# WBGene00004927 (PX domain-containing protein) in Caenorhabditis elegans [C05D9.1]

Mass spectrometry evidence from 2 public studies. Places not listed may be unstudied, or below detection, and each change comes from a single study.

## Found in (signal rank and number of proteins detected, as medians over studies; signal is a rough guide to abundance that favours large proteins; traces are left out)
  gravid adult — #1600 of 3400 (1 study)

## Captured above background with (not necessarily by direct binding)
  streptavidin pull-downs from young adult Caenorhabditis elegans with transgenes expressed in body wall muscle | UNC-45-miniTurbo proximity labelling vs UNC-45-FLAG negative control | quantified only in UNC-45 miniTurbo (n=5)
  streptavidin pull-downs from young adult Caenorhabditis elegans with transgenes expressed in body wall muscle | UNC-45-miniTurbo proximity labelling vs muscle cytosolic TurboID | quantified only in UNC-45 miniTurbo (n=5)